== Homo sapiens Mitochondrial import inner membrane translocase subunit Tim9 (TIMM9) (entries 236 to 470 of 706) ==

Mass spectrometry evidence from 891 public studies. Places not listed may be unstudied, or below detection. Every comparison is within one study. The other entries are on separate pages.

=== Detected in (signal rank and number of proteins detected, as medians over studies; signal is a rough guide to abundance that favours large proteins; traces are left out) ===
low-grade serous ovarian carcinoma cell lines | no. 1900 of 5500 (1 study)
NT2 cells | no. 2100 of 6100 (2 studies, 630 to 3500)
MOLM-13 cells | no. 2000 of 5800 (3 studies, 520 to 3300)
bile duct | no. 1800 of 4600 (1 study)
AGS cells | no. 1900 of 5300 (3 studies, 1800 to 2200)
SaOS-2 cells | no. 2000 of 5400 (2 studies, 1400 to 2500)
Hs 766T cells | no. 1400 of 2700 (1 study)
substantia nigra | no. 1900 of 4800 (3 studies, 580 to 2300)
BT-20 cells | no. 2100 of 6000 (2 studies, 2000 to 2200)
T cells | no. 1700 of 3700 (3 studies, 1300 to 3300)
Mono-Mac-6 cells | no. 2100 of 6000 (1 study)
internal thoracic artery endothelial cells | no. 1500 of 3000 (1 study)
OCI-AML2 cells | no. 2000 of 5200 (2 studies, 1300 to 2700)
LS174T cells | no. 1600 of 3500 (1 study)
Flp-In 293 cells | no. 2400 of 7700 (1 study)
HPDE cells | no. 1400 of 2500 (1 study)
Calu-3 cells | no. 2400 of 7400 (1 study)
neural progenitor cells | no. 2300 of 7300 (3 studies, 680 to 2600)
induced pluripotent stem cells | no. 2400 of 7500 (10 studies, middle half 1900 to 2700)
HPAF-II cells | no. 1700 of 3800 (2 studies, 1100 to 2300)
thyroid gland | no. 1800 of 4100 (2 studies, 1600 to 1900)
OCI-AML5 cells | no. 2100 of 5900 (1 study)
cardiac endothelial cells | no. 2500 of 8400 (1 study)
CD34+ bone marrow cells | no. 1800 of 4100 (1 study)
451Lu cells | no. 1700 of 4000 (1 study)
iPSC-derived podocytes | no. 1600 of 3400 (1 study)
exocrine pancreas | no. 2100 of 5800 (2 studies, 1500 to 2800)
SK-OV-3 cells | no. 1600 of 3400 (4 studies, 390 to 2600)
skeletal muscle | no. 1500 of 2700 (5 studies, 630 to 1900)
cerebellum | no. 1700 of 3800 (3 studies, 1600 to 2500)
MV4-11 cells | no. 2200 of 6300 (6 studies, 430 to 4000)
T-ALL cells | no. 1900 of 4800 (2 studies, 450 to 3400)
DLD-1 cells | no. 1800 of 4200 (6 studies, 1500 to 2900)
CD4+ CAR-T cells | no. 2000 of 5100 (1 study)
JeKo-1 cells | no. 2100 of 5500 (1 study)
ovarian clear cell carcinoma cells | no. 2200 of 6100 (1 study)
PL-21 cells | no. 2100 of 5700 (1 study)
HMC3 cells | no. 2500 of 8100 (2 studies, 1800 to 3300)
HEL92.1.7 cells | no. 2200 of 5800 (1 study)
colon | no. 2000 of 4800 (3 studies, 1900 to 2000)
ovary | no. 1700 of 3600 (2 studies, 1400 to 2000)
myotubes | no. 1400 of 2500 (1 study)
DAOY cells | no. 2400 of 7000 (1 study)
SW48 cells | no. 1700 of 3400 (1 study)
MOLT-16 cells | no. 1700 of 3400 (1 study)
MFM223 and MDA-MB-231 cells | no. 2400 of 6900 (1 study)
metastatic tumor | no. 1300 of 2100 (1 study)
colorectal tumor | no. 2100 of 5100 (4 studies, 1500 to 3300)
OE33 cells | no. 1900 of 4600 (2 studies, 1100 to 2800)
colon mucosa | no. 2000 of 4900 (1 study)
MM.1S cells | no. 2100 of 5400 (7 studies, 940 to 4900)
BeWo b30 cells | no. 1800 of 4000 (1 study)
CCRF-CEM cells | no. 1700 of 3600 (1 study)
motor cortex | no. 1600 of 3000 (1 study)
SIG-M5 cells | no. 2200 of 5800 (1 study)
ACHN cells | no. 1700 of 3400 (1 study)
A2780 cells | no. 2300 of 6100 (4 studies, 1200 to 3000)
Capan-2 cells | no. 1400 of 2400 (3 studies, 1200 to 2000)
SUM159PT cells | no. 2300 of 6000 (4 studies, 2100 to 3400)
P12-ICHIKAWA cells | no. 1700 of 3300 (1 study)
lentoid bodies | no. 2800 of 8700 (1 study)
jejunal mucosa | no. 2400 of 6400 (1 study)
aortic endothelial cells | no. 2700 of 8600 (1 study)
glioblastoma tumor | no. 1700 of 3100 (1 study)
VCaP cells | no. 2300 of 6300 (2 studies, 1700 to 2900)
THP-1 macrophages | no. 2100 of 5200 (8 studies, middle half 1800 to 3100)
Caki-1 cells | no. 1700 of 3400 (1 study)
Panc-1 cells | no. 2300 of 6200 (6 studies, 1100 to 3600)
skeletal muscle myotubes | no. 1700 of 3400 (2 studies, 1600 to 1800)
HBEC3-KT cells | no. 2000 of 4600 (1 study)
prefrontal cortex | no. 2700 of 8500 (1 study)
CD3+ T cells | no. 1700 of 3100 (1 study)
head and neck squamous cell carcinoma tumor | no. 2900 of 9200 (1 study)
proximal tubular epithelial cells | no. 2400 of 6400 (1 study)
HT-1080 cells | no. 2700 of 8200 (3 studies, 1500 to 3800)
placental villi (Homo sapiens with Zika virus) | no. 1700 of 3200 (1 study)
premotor cortex | no. 1800 of 3700 (1 study)
breast tumor | no. 1900 of 4100 (5 studies, 670 to 3700)
Ramos cells | no. 2200 of 5500 (4 studies, 1800 to 3000)
circulating osteoprogenitor cells | no. 1600 of 2900 (1 study)
dermal fibroblasts | no. 2200 of 5000 (5 studies, 1300 to 3000)
valve interstitial cells | no. 2600 of 7600 (1 study)
RPE1 cells | no. 1900 of 3800 (4 studies, 1700 to 3800)
KARPAS-45 cells | no. 1800 of 3400 (1 study)
BT-474 cells | no. 2700 of 8000 (2 studies, 1300 to 4100)
cerebral organoids | no. 2200 of 5400 (3 studies, 1800 to 2400)
Expi293F cells | no. 1800 of 3400 (1 study)
NB4 cells | no. 2100 of 4900 (2 studies, 2000 to 2300)
exocrine pancreas parenchyma | no. 2400 of 5900 (1 study)
N/TERT keratinocytes | no. 2100 of 4700 (1 study)
left atrial appendage | no. 1400 of 2200 (1 study)
ECRF24 cells | no. 1800 of 3300 (1 study)
QBI-293 cells | no. 2600 of 7000 (1 study)
cortical neurons | no. 1400 of 2200 (1 study)
293T cells | no. 2300 of 5400 (2 studies, 1300 to 3300)
conventional CD4+ T cells | no. 1700 of 3000 (1 study)
iris | no. 1600 of 2800 (1 study)
MKL-1 cells (Homo sapiens with Merkel cell polyomavirus) | no. 1900 of 3900 (1 study)
LM3 cells | no. 2300 of 5300 (1 study)
BxPC-3 cells | no. 1500 of 2400 (1 study)
HaCaT cells (Homo sapiens with Human alphaherpesvirus 1) | no. 2400 of 5800 (1 study)
lung microvascular endothelial cells | no. 2100 of 4600 (1 study)
sperm | no. 2200 of 5000 (5 studies, 970 to 3200)
T24 cells | no. 2800 of 7700 (2 studies, 2400 to 3100)
RD cells | no. 2800 of 7700 (2 studies, 1700 to 3800)
SNU-C5 cells (Homo sapiens with Escherichia coli) | no. 3000 of 9100 (1 study)
hepatocyte-like cells | no. 1800 of 3300 (1 study)
kidney organoids | no. 1900 of 3500 (1 study)
EOL-1 cells | no. 2400 of 5900 (1 study)
teratoma | no. 1800 of 3400 (1 study)
PL45 cells | no. 1600 of 2500 (1 study)
hepatocyte spheroids | no. 1800 of 3200 (3 studies, 1800 to 2000)
hepatic stellate cells | no. 2500 of 6400 (1 study)
IMR-32 cells | no. 1800 of 3200 (1 study)
cervical squamous cell carcinoma cells | no. 2500 of 6300 (1 study)
pericytes (Homo sapiens with Human immunodeficiency virus 1 with Severe acute respiratory syndrome coronavirus 2) | no. 2600 of 6500 (1 study)
kidney cortex | no. 2200 of 4600 (2 studies, 1700 to 2600)
RPTEC/TERT1 cells | no. 1800 of 3300 (2 studies, 1600 to 2100)
SNU-C5 cells | no. 2800 of 8000 (1 study)
mature monocyte-derived dendritic cells | no. 2000 of 3800 (1 study)
SKM-1 cells | no. 2500 of 6000 (1 study)
tumor pericytes | no. 2400 of 5600 (1 study)
monocyte-derived mature dendritic cells | no. 2000 of 3900 (1 study)
CD8+ T cells | no. 1600 of 2600 (1 study)
H226 cells | no. 1800 of 3100 (1 study)
regulatory T cells | no. 1800 of 3100 (1 study)
A549 cells | no. 2500 of 6200 (21 studies, middle half 1600 to 2800)
U2OS cells | no. 2600 of 6500 (12 studies, middle half 1900 to 3000)
mature monocyte-derived dendritic cells (Homo sapiens with human herpesvirus 2) | no. 2000 of 3800 (1 study)
meibomian gland carcinoma cells | no. 2000 of 3800 (1 study)
liver endothelial cells | no. 3000 of 8400 (1 study)
JHOC-5 cells | no. 2700 of 6900 (2 studies, 2600 to 2700)
SD-1 cells | no. 2400 of 5700 (1 study)
white matter | no. 2200 of 4700 (2 studies, 1600 to 2800)
dental pulp stem cells | no. 2100 of 4400 (1 study)
pericytes (Homo sapiens with Severe acute respiratory syndrome coronavirus 2) | no. 2600 of 6500 (1 study)
NCI-H2030 cells | no. 2400 of 5600 (2 studies, 1800 to 3000)
pancreatic duct-like organoids | no. 2300 of 5200 (2 studies, 1700 to 2900)
COR-L24 cells | no. 3000 of 8500 (1 study)
AC16 cells (Homo sapiens with Severe acute respiratory syndrome coronavirus 2) | no. 2200 of 4400 (1 study)
neutrophils | no. 2000 of 3800 (2 studies, 1400 to 2600)
MCF7-TR cells | no. 1800 of 3100 (1 study)
Caki-2 cells | no. 1900 of 3300 (1 study)
umbilical vein endothelial cells | no. 2100 of 4100 (6 studies, 1100 to 4000)
Burkitt lymphoma tumor | no. 2300 of 4900 (1 study)
paraganglioma | no. 1900 of 3500 (1 study)
RCC4 cells | no. 2600 of 6300 (1 study)
placental villi | no. 1900 of 3200 (1 study)
A549 cells (Homo sapiens with Human adenovirus C serotype 5) | no. 2500 of 5600 (1 study)
OKF6/TERT1 cells | no. 2100 of 4100 (1 study)
THP-1 cells (Homo sapiens with Semliki Forest virus) | no. 2300 of 4900 (1 study)
esophagus | no. 2500 of 5800 (3 studies, 1300 to 3000)
AsPC-1 cells | no. 2300 of 4600 (2 studies, 1200 to 3300)
LUHMES cells | no. 2300 of 4700 (2 studies, 1800 to 2800)
bronchial epithelial cells | no. 2500 of 5500 (1 study)
WM-266-4 cells | no. 1700 of 2500 (1 study)
U251 cells | no. 2500 of 5400 (3 studies, 1600 to 3100)
T47D cells | no. 2100 of 3800 (5 studies, 1800 to 4700)
brain endothelial cells | no. 3100 of 8500 (1 study)
iPSC-derived microglia | no. 2700 of 6500 (1 study)
LNCaP AI cells | no. 2800 of 6700 (1 study)
cartilage chondrocytes | no. 1900 of 3100 (1 study)
iPSC-derived midbrain progenitor cells | no. 2700 of 6700 (1 study)
THP-1 cells | no. 2400 of 5100 (7 studies, 410 to 4900)
GP2d cells | no. 2600 of 6200 (1 study)
Huh7 cells (Homo sapiens with SARS coronavirus) | no. 2700 of 6500 (1 study)
fibroblastic foci | no. 1800 of 2700 (1 study)
monocytes | no. 2100 of 3900 (1 study)
AML cells | no. 2600 of 6000 (3 studies, 1200 to 3500)
Kasumi-1 cells | no. 2200 of 4200 (3 studies, 1300 to 2500)
frontal lobe | no. 1800 of 3000 (1 study)
Hep3B2.1-7 cells | no. 2800 of 6600 (1 study)
luminal progenitor cells | no. 2600 of 5800 (1 study)
HUVEC | no. 3000 of 7500 (4 studies, 2400 to 3200)
MIA PaCa-2 cells | no. 2600 of 5600 (8 studies, middle half 1600 to 3600)
NT2-D1 cells | no. 2400 of 4800 (1 study)
NIH:OVCAR-3 cells | no. 2400 of 4900 (1 study)
HT-29 cells | no. 3000 of 7500 (5 studies, 1400 to 4500)
bone marrow mesenchymal progenitor cells | no. 2000 of 3500 (1 study)
cancer cell lines | no. 2900 of 6900 (2 studies, 2300 to 3500)
ileum | no. 2100 of 3500 (1 study)
BJ-5ta cells | no. 2800 of 6400 (1 study)
blood outgrowth endothelial cells | no. 3200 of 8300 (1 study)
cardiac organoids | no. 2500 of 5200 (2 studies, 2300 to 2700)
A-498 cells | no. 2500 of 5300 (2 studies, 2100 to 3000)
Caco-2 cells (Homo sapiens with Severe acute respiratory syndrome coronavirus 2) | no. 2400 of 4900 (3 studies, 2000 to 3000)
UM-UC-3 cells | no. 2500 of 5200 (1 study)
pancreatic tumor epithelium | no. 2000 of 3200 (1 study)
monocyte-derived mature dendritic cells (Homo sapiens with Human alphaherpesvirus 2) | no. 2200 of 3900 (1 study)
liver | no. 2400 of 4800 (15 studies, middle half 1900 to 2700)
rectal cancer | no. 2200 of 4000 (1 study)
hepatocytes | no. 2300 of 4500 (5 studies, 1400 to 2600)
LS180 cells | no. 3700 of 11000 (1 study)
pluripotent stem cell-derived neurons | no. 2300 of 4100 (1 study)
iPSC-derived macrophages | no. 2800 of 6400 (2 studies, 1400 to 4300)
dorsolateral prefrontal cortex | no. 1900 of 2800 (1 study)
H9 embryonic stem cells | no. 2400 of 4600 (1 study)
SW620 cells | no. 2600 of 5200 (4 studies, 1000 to 4600)
heart | no. 1900 of 2800 (3 studies, 1000 to 2200)
bronchial epithelial cells (Homo sapiens with Severe acute respiratory syndrome coronavirus 2) | no. 2600 of 5400 (1 study)
microglia | no. 3000 of 7200 (1 study)
Purkinje cells | no. 2100 of 3400 (1 study)
iPS cells | no. 2400 of 4300 (3 studies, 2100 to 2500)
skin | no. 2200 of 3700 (3 studies, 1500 to 2300)
ML-2 cells | no. 2700 of 5800 (1 study)
urinary bladder | no. 2400 of 4600 (1 study)
pluripotent stem cells | no. 2700 of 5600 (1 study)
HCT116 cells | no. 2800 of 6000 (21 studies, middle half 1900 to 3300)
brain microvascular endothelial cells | no. 2600 of 5100 (4 studies, 1400 to 3800)
SW480 and SW620 cells | no. 2200 of 3700 (1 study)
HEK293 Flp-In cells | no. 3300 of 8400 (1 study)
monocyte-derived mature dendritic cells (Homo sapiens with Human alphaherpesvirus 1) | no. 2300 of 3900 (1 study)
1321N1 cells | no. 3800 of 11000 (1 study)
granulosa cells | no. 2100 of 3400 (3 studies, 910 to 2200)
LOUCY cells | no. 2200 of 3600 (1 study)
A549 cells (Homo sapiens with Influenza A virus) | no. 3100 of 7100 (4 studies, 1900 to 3400)
soleus muscle | no. 2800 of 5800 (1 study)
BT-549 cells | no. 2600 of 5200 (2 studies, 1500 to 3800)
H441 cells | no. 3200 of 7600 (3 studies, 1400 to 5300)
NALM-6 cells | no. 3300 of 8100 (1 study)
lymphoma cell lines | no. 3500 of 9100 (1 study)
Tig120 fibroblasts | no. 2200 of 3500 (1 study)
metastatic pancreatic ductal adenocarcinoma tumor | no. 3100 of 7000 (1 study)
1BR3-hTERT cells | no. 3200 of 7400 (1 study)
NCI-H1568 cells | no. 3200 of 7200 (1 study)
brainstem organoids | no. 2100 of 3000 (1 study)
RKO cells | no. 3000 of 6500 (4 studies, 2600 to 3400)
medulloblastoma | no. 3300 of 7700 (2 studies, 2600 to 4000)
22Rv1 cells | no. 2700 of 5100 (4 studies, 1700 to 3000)
MEG-01 cells | no. 3200 of 7300 (2 studies, 2500 to 4000)
cortical organoids | no. 2800 of 5500 (2 studies, 2200 to 3400)
UPMM3 cells | no. 2100 of 3200 (1 study)
HFFF2 cells (Homo sapiens with Human betaherpesvirus 5) | no. 3100 of 6800 (1 study)
iPSC-derived cardiac cells | no. 3100 of 6800 (1 study)
MDA-MB-468 cells | no. 3100 of 6700 (3 studies, 1100 to 3800)